**Adenosylhomocysteinase 3 (AHCYL2) in Bos taurus [A6QLP2]**

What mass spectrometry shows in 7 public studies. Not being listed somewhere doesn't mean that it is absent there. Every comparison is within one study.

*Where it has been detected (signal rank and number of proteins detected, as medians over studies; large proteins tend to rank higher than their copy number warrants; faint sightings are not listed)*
* rumen epithelium [no. 300 of 3000 (1 study)]
* kidney [no. 730 of 5200 (1 study)]
* rumen wall [no. 270 of 560 (1 study)]
* submandibular gland [no. 640 of 3100 (1 study)]
* anterior pituitary [no. 1000 of 3800 (1 study)]
* arcuate nucleus [no. 2200 of 4300 (1 study)]

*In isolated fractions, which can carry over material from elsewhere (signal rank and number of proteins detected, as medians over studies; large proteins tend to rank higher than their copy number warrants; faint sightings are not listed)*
* rod outer segments, membranes [no. 530 of 2900 (1 study)]